Uncharacterized protein (LOC100283684) in Zea mays [A0A804UIT2]

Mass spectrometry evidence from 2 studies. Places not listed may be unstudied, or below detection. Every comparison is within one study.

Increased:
  leaves of popcorn maize seedlings of the osmotic-tolerant inbred line 1824-2 | PEG osmotic stress vs control in tolerant line | 2.9x (n=3)
  leaves of popcorn maize seedlings of the osmotic-sensitive inbred line 1877-3 | PEG osmotic stress vs control in sensitive line | 3.9x (n=3)

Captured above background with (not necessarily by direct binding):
  streptavidin pull-downs from shoot apices of maize plants treated with biotin vs streptavidin pull-downs from shoot apices of maize non-transgenic plants treated with biotin | BAM1D-TurboID pull-down vs non-transgenic pull-down | 2.5x (n=3)